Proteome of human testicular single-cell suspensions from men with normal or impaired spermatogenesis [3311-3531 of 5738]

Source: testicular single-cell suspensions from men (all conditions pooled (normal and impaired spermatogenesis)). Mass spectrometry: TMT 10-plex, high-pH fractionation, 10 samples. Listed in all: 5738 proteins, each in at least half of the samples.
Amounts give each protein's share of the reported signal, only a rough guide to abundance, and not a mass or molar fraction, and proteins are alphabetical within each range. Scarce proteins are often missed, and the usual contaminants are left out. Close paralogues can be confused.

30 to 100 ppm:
- Angio-associated migratory cell protein (AAMP) [Q13685]
- 4-aminobutyrate aminotransferase, mitochondrial (ABAT) [P80404]
- ATP-binding cassette sub-family C member 4 (ABCC4) [O15439]
- Putative protein-lysine deacylase ABHD14B (ABHD14B) [Q96IU4]
- Acyl-CoA dehydrogenase family member 11 (ACAD11) [Q709F0]
- Beta-centractin (ACTR1B) [P42025]
- Acylphosphatase-2 (ACYP2) [P14621]
- A-kinase anchor protein 1, mitochondrial (AKAP1) [Q92667]
- Ankyrin repeat domain-containing protein 7 (ANKRD7) [Q92527]
- AP-3 complex subunit mu-1 (AP3M1) [Q9Y2T2]
- MICOS complex subunit MIC26 (APOO) [Q9BUR5]
- AT-rich interactive domain-containing protein 4B (ARID4B) [Q4LE39]
- Armadillo repeat-containing protein 10 (ARMC10) [Q8N2F6]
- Armadillo repeat-containing X-linked protein 2 (ARMCX2) [Q7L311]
- Arf-GAP with SH3 domain, ANK repeat and PH domain-containing protein 2 (ASAP2) [O43150]
- Cysteine protease ATG4B (ATG4B) [Q9Y4P1]
- Atlastin-2 (ATL2) [Q8NHH9]
- Serine-protein kinase ATM (ATM) [Q13315]
- V-type proton ATPase subunit D (ATP6V1D) [Q9Y5K8]
- Lipid droplet-regulating VLDL assembly factor AUP1 (AUP1) [Q9Y679]
- BAR/IMD domain-containing adapter protein 2 (BAIAP2) [Q9UQB8]
- Brain acid soluble protein 1 (BASP1) [P80723]
- Break repair meiotic recombinase recruitment factor 1 (BRME1) [Q0VDD7]
- Transcription factor BTF3 (BTF3) [P20290]
- Nuclear nucleic acid-binding protein C1D (C1D) [Q13901]
- Voltage-dependent calcium channel subunit alpha-2/delta-2 (CACNA2D2) [Q9NY47]
- Calcium/calmodulin-dependent protein kinase type 1 (CAMK1) [Q14012]
- Calpain-11 (CAPN11) [Q9UMQ6]
- Calcium-regulated heat-stable protein 1 (CARHSP1) [Q9Y2V2]
- Coiled-coil and C2 domain-containing protein 1B (CC2D1B) [Q5T0F9]
- Coiled-coil domain-containing protein 127 (CCDC127) [Q96BQ5]
- Coiled-coil domain-containing protein 25 (CCDC25) [Q86WR0]
- Coiled-coil domain-containing protein 93 (CCDC93) [Q567U6]
- Coiled-coil domain-containing protein 97 (CCDC97) [Q96F63]
- Calicin (CCIN) [Q13939]
- CD2 antigen cytoplasmic tail-binding protein 2 (CD2BP2) [O95400]
- Hematopoietic progenitor cell antigen CD34 (CD34) [P28906]
- CDP-diacylglycerol--inositol 3-phosphatidyltransferase (CDIPT) [O14735]
- Phosphatidate cytidylyltransferase 2 (CDS2) [O95674]
- CHD1 helical C-terminal domain containing protein 1 (CHCT1) [Q86WR6]
- Methylosome subunit pICln (CLNS1A) [P54105]
- Lipid scramblase CLPTM1L (CLPTM1L) [Q96KA5]
- Protein canopy homolog 3 (CNPY3) [Q9BT09]
- Protein canopy homolog 4 (CNPY4) [Q8N129]
- Cytochrome c oxidase assembly factor 7 (COA7) [Q96BR5]
- 2-methoxy-6-polyprenyl-1,4-benzoquinol methylase, mitochondrial (COQ5) [Q5HYK3]
- Ubiquinone biosynthesis protein COQ9, mitochondrial (COQ9) [O75208]
- Cytochrome c oxidase subunit 6C (COX6C) [P09669]
- Cysteine-rich protein 1 (CRIP1) [P50238]
- Cystatin-C (CST3) [P01034]
- Catenin alpha-2 (CTNNA2) [P26232]
- Cullin-7 (CUL7) [Q14999]
- Spliceosome-associated protein CWC27 homolog (CWC27) [Q6UX04]
- Plasma membrane ascorbate-dependent reductase CYBRD1 (CYBRD1) [Q53TN4]
- Ubiquitin carboxyl-terminal hydrolase CYLD (CYLD) [Q9NQC7]
- DAZ-associated protein 1 (DAZAP1) [Q96EP5]
- DET1- and DDB1-associated protein 1 (DDA1) [Q9BW61]
- Dehydrogenase/reductase SDR family member 7B (DHRS7B) [Q6IAN0]
- Dynein axonemal heavy chain 17 (DNAH17) [Q9UFH2]
- Sister chromatid cohesion protein DCC1 (DSCC1) [Q9BVC3]
- Dual specificity tyrosine-phosphorylation-regulated kinase 1A (DYRK1A/DYRK1B) [Q13627]
- Eukaryotic translation initiation factor 3 subunit K (EIF3K) [Q9UBQ5]
- Eukaryotic translation initiation factor 4E type 2 (EIF4E2) [O60573]
- Protein FAM98A (FAM98A) [Q8NCA5]
- Fanconi anemia group D2 protein (FANCD2) [Q9BXW9]
- Fibrillin-1 (FBN1) [P35555]
- F-box only protein 21 (FBXO21) [O94952]
- F-box/WD repeat-containing protein 9 (FBXW9) [Q5XUX1]
- Peptidyl-prolyl cis-trans isomerase FKBP2 (FKBP2) [P26885]
- Protein farnesyltransferase subunit beta (FNTB) [P49356]
- pre-rRNA 2'-O-ribose RNA methyltransferase FTSJ3 (FTSJ3) [Q8IY81]
- Far upstream element-binding protein 3 (FUBP3) [Q96I24]
- GA-binding protein alpha chain (GABPA) [Q06546]
- Guanidinoacetate N-methyltransferase (GAMT) [Q14353]
- Golgi-associated RAB2 interactor protein 3 (GARIN3) [Q8TC56]
- GH3 domain-containing protein (GHDC) [Q8N2G8]
- Glycolipid transfer protein (GLTP) [Q9NZD2]
- GDP-mannose 4,6 dehydratase (GMDS) [O60547]
- Glycerol-3-phosphate acyltransferase 2, mitochondrial (GPAT2) [Q6NUI2]
- Glutathione S-transferase Mu 2 (GSTM2) [P28161]
- Glutathione S-transferase omega-2 (GSTO2) [Q9H4Y5]
- General transcription factor 3C polypeptide 3 (GTF3C3) [Q9Y5Q9]
- Testis-specific H1 histone (H1-7) [Q75WM6]
- Histone acetyltransferase type B catalytic subunit (HAT1) [O14929]
- Haloacid dehalogenase-like hydrolase domain-containing protein 2 (HDHD2) [Q9H0R4]
- Haloacid dehalogenase-like hydrolase domain-containing protein 3 (HDHD3) [Q9BSH5]
- HEAT repeat-containing protein 5A (HEATR5A) [Q86XA9]
- Probable E3 ubiquitin-protein ligase HECTD4 (HECTD4) [Q9Y4D8]
- Voltage-gated hydrogen channel 1 (HVCN1) [Q96D96]
- Huntingtin-interacting protein K (HYPK) [Q9NX55]
- Intraflagellar transport protein 52 homolog (IFT52) [Q9Y366]
- Intraflagellar transport protein 80 homolog (IFT80) [Q9P2H3]
- Phosphatidylinositol 3,4,5-trisphosphate 5-phosphatase 2 (INPPL1) [O15357]
- Integrator complex subunit 5 (INTS5) [Q6P9B9]
- Tyrosine-protein kinase JAK1 (JAK1/TYK2) [P23458]
- Small kinetochore-associated protein (KNSTRN) [Q9Y448]
- Keratin, type II cytoskeletal 8 (KRT8) [P05787]
- Laminin subunit gamma-1 (LAMC1) [P11047]
- Phospholysine phosphohistidine inorganic pyrophosphate phosphatase (LHPP) [Q9H008]
- VIP36-like protein (LMAN2L) [Q9H0V9]
- Protein LSM12 (LSM12) [Q3MHD2]
- U6 snRNA-associated Sm-like protein LSm8 (LSM8) [O95777]
- E3 ubiquitin-protein ligase listerin (LTN1) [O94822]
- Lysozyme C (LYZ) [P61626]
- Mucosa-associated lymphoid tissue lymphoma translocation protein 1 (MALT1) [Q9UDY8]
- Mitogen-activated protein kinase 14 (MAPK14) [Q16539]
- MAPK-interacting and spindle-stabilizing protein-like (MAPK1IP1L) [Q8NDC0]
- Methionine adenosyltransferase 2 subunit beta (MAT2B) [Q9NZL9]
- Mediator of RNA polymerase II transcription subunit 24 (MED24) [O75448]
- Mediator of RNA polymerase II transcription subunit 8 (MED8) [Q96G25]
- Protein MEMO1 (MEMO1) [Q9Y316]
- Mitofusin-1 (MFN1) [Q8IWA4]
- Methylated-DNA--protein-cysteine methyltransferase (MGMT) [P16455]
- [F-actin]-monooxygenase MICAL3 (MICAL3) [Q7RTP6]
- DNA mismatch repair protein Mlh1 (MLH1) [P40692]
- Large ribosomal subunit protein mL49 (MRPL49) [Q13405]
- Small ribosomal subunit protein uS9m (MRPS9) [P82933]
- Myotubularin (MTM1) [Q13496]
- Interferon-induced GTP-binding protein Mx1 (MX1) [P20591]
- Nibrin (NBN) [O60934]
- NADH dehydrogenase [ubiquinone] 1 alpha subcomplex subunit 8 (NDUFA8) [P51970]
- Acyl carrier protein, mitochondrial (NDUFAB1) [O14561]
- Protein arginine methyltransferase NDUFAF7, mitochondrial (NDUFAF7) [Q7L592]
- NADH dehydrogenase [ubiquinone] 1 beta subcomplex subunit 11, mitochondrial (NDUFB11) [Q9NX14]
- Adaptin ear-binding coat-associated protein 1 (NECAP1) [Q8NC96]
- Nuclear transcription factor Y subunit beta (NFYB) [P25208]
- Peptide-N(4)-(N-acetyl-beta-glucosaminyl)asparagine amidase (NGLY1) [Q96IV0]
- Protein Niban 1 (NIBAN1) [Q9BZQ8]
- Protein NipSnap homolog 2 (NIPSNAP2) [O75323]
- Nucleolar complex protein 2 homolog (NOC2L) [Q9Y3T9]
- COUP transcription factor 2 (NR2F2/NR2F1) [P24468]
- 5'(3')-deoxyribonucleotidase, cytosolic type (NT5C) [Q8TCD5]
- Kinetochore protein Nuf2 (NUF2) [Q9BZD4]
- 2'-5'-oligoadenylate synthase 3 (OAS3) [Q9Y6K5]
- Prolyl 3-hydroxylase OGFOD1 (OGFOD1) [Q8N543]
- PAN2-PAN3 deadenylation complex catalytic subunit PAN2 (PAN2) [Q504Q3]
- Poly(ADP-ribose) glycohydrolase (PARG) [Q86W56]
- Pyruvate carboxylase, mitochondrial (PC) [P11498]
- Programmed cell death protein 10 (PDCD10) [Q9BUL8]
- Phosducin-like protein 2 (PDCL2) [Q8N4E4]
- Pyridoxal kinase (PDXK) [O00764]
- Pescadillo homolog (PES1) [O00541]
- Geranylgeranyl transferase type-1 subunit beta (PGGT1B) [P53609]
- Phosphorylated adapter RNA export protein (PHAX) [Q9H814]
- Pleckstrin homology domain-containing family A member 5 (PLEKHA5) [Q9HAU0]
- Plexin-B2 (PLXNB2) [O15031]
- Phosphomevalonate kinase (PMVK) [Q15126]
- GDP-fucose protein O-fucosyltransferase 2 (POFUT2) [Q9Y2G5]
- DNA-directed RNA polymerases I, II, and III subunit RPABC3 (POLR2H) [P52434]
- DNA-directed RNA polymerase III subunit RPC3 (POLR3C) [Q9BUI4]
- DNA-directed RNA polymerase III subunit RPC6 (POLR3F) [Q9H1D9]
- Protein phosphatase 1 regulatory subunit 14A (PPP1R14A) [Q96A00]
- Protein phosphatase inhibitor 2 family member C (PPP1R2C) [O14990]
- Serine/threonine-protein phosphatase 4 catalytic subunit (PPP4C) [P60510]
- Prolyl endopeptidase-like (PREPL) [Q4J6C6]
- Pre-mRNA-splicing factor 38B (PRPF38B) [Q5VTL8]
- Small ribosomal subunit protein mS39 (PTCD3) [Q96EY7]
- Phosphatidylglycerophosphatase and protein-tyrosine phosphatase 1 (PTPMT1) [Q8WUK0]
- Receptor-type tyrosine-protein phosphatase alpha (PTPRA) [P18433]
- Ras-related protein Rab-23 (RAB23) [Q9ULC3]
- Ras-related protein Rab-4A (RAB4A) [P20338]
- Ras-related protein Rab-8B (RAB8B) [Q92930]
- Rab GTPase-activating protein 1-like (RABGAP1L) [Q5R372]
- RB1-inducible coiled-coil protein 1 (RB1CC1) [Q8TDY2]
- Serine hydrolase RBBP9 (RBBP9) [O75884]
- 2-iminobutanoate/2-iminopropanoate deaminase (RIDA) [P52758]
- mRNA-capping enzyme (RNGTT) [O60942]
- X-linked retinitis pigmentosa GTPase regulator (RPGR) [Q92834]
- Large ribosomal subunit protein uL15 (RPL27A) [P46776]
- Large ribosomal subunit protein eL42 (RPL36A) [P83881]
- Small ribosomal subunit protein uS10 (RPS20) [P60866]
- Arginine/serine-rich coiled-coil protein 2 (RSRC2) [Q7L4I2]
- Protein S100-A9 (S100A9) [P06702]
- SAP30-binding protein (SAP30BP) [Q9UHR5]
- Sec1 family domain-containing protein 2 (SCFD2) [Q8WU76]
- N-terminal kinase-like protein (SCYL1) [Q96KG9]
- Protein SDA1 homolog (SDAD1) [Q9NVU7]
- Serine dehydratase-like (SDSL) [Q96GA7]
- Septin-5 (SEPTIN5) [Q99719]
- Septin-8 (SEPTIN8) [Q92599]
- Antithrombin-III (SERPINC1) [P01008]
- Pigment epithelium-derived factor (SERPINF1) [P36955]
- SH3 domain-binding glutamic acid-rich-like protein 3 (SH3BGRL3) [Q9H299]
- SHC SH2 domain-binding protein 1 (SHCBP1) [Q8NEM2]
- Serine hydroxymethyltransferase, mitochondrial (SHMT2) [P34897]
- Serine/threonine-protein kinase SIK3 (SIK3) [Q9Y2K2]
- Monocarboxylate transporter 4 (SLC16A3) [O15427]
- Mitochondrial glutamate carrier 1 (SLC25A22) [Q9H936]
- Clathrin coat assembly protein AP180 (SNAP91) [O60641]
- Small nuclear ribonucleoprotein G (SNRPG/SNRPGP15) [P62308]
- Sperm acrosome membrane-associated protein 1 (SPACA1) [Q9HBV2]
- Spermatogenesis-associated protein 7 (SPATA7) [Q9P0W8]
- Serine palmitoyltransferase 1 (SPTLC1) [O15269]
- Serine/arginine-rich splicing factor 12 (SRSF12) [Q8WXF0]
- Protein SSX2 (SSX2) [Q16385]
- Sulfotransferase 1A1 (SULT1A1/SULT1A2) [P50225]
- Polycomb protein SUZ12 (SUZ12) [Q15022]
- Translational activator of cytochrome c oxidase 1 (TACO1) [Q9BSH4]
- Thiamine-triphosphatase (THTPA) [Q9BU02]
- TOX high mobility group box family member 4 (TOX4) [O94842]
- TNF receptor-associated factor 2 (TRAF2) [Q12933]
- Trafficking protein particle complex subunit 8 (TRAPPC8) [Q9Y2L5]
- Transthyretin (TTR) [P02766]
- Speckle targeted PIP5K1A-regulated poly(A) polymerase (TUT1) [Q9H6E5]
- Thioredoxin-like protein 4A (TXNL4A) [P83876]
- Ubiquitin-like modifier-activating enzyme 5 (UBA5) [Q9GZZ9]
- E3 ubiquitin-protein ligase UBR5 (UBR5) [O95071]
- Ubiquitin-fold modifier-conjugating enzyme 1 (UFC1) [Q9Y3C8]
- Protein unc-13 homolog B (UNC13B) [O14795]
- Regulator of nonsense transcripts 3B (UPF3B) [Q9BZI7]
- U3 small nucleolar RNA-associated protein 4 homolog (UTP4) [Q969X6]
- Vacuolar protein sorting-associated protein 52 homolog (VPS52) [Q8N1B4]
- Serine/threonine-protein kinase VRK3 (VRK3) [Q8IV63]
- von Willebrand factor A domain-containing protein 8 (VWA8) [A3KMH1]
- WW domain-containing adapter protein with coiled-coil (WAC) [Q9BTA9]
- Actin-binding protein WASF1 (WASF1/WASF3) [Q92558]
- Zinc finger CCCH domain-containing protein 13 (ZC3H13) [Q5T200]
- Zinc finger CCCH domain-containing protein 4 (ZC3H4) [Q9UPT8]
- Zinc finger CCCH-type antiviral protein 1 (ZC3HAV1) [Q7Z2W4]
- Zinc finger C3HC-type protein 1 (ZC3HC1) [Q86WB0]
- Zinc finger MYND domain-containing protein 11 (ZMYND11) [Q15326]